# VPS71 – Vacuolar protein sorting-associated protein 71 in Saccharomyces cerevisiae

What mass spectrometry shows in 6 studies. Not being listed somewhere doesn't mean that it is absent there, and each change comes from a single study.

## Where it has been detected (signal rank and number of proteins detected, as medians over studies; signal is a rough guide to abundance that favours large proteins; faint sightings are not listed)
* cultured cells: #2300 of 4000 (4 studies, 2200 to 3300)

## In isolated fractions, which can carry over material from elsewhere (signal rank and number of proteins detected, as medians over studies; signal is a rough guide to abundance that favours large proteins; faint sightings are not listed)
* cultured cells, chromatin: #800 of 4300 (2 studies, 590 to 1000)

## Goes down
* chromatin fraction of alpha-factor G1-arrested Saccharomyces cerevisiae cells; Zeocin vs untreated, in wild-type cells: 2.8-fold (n=3)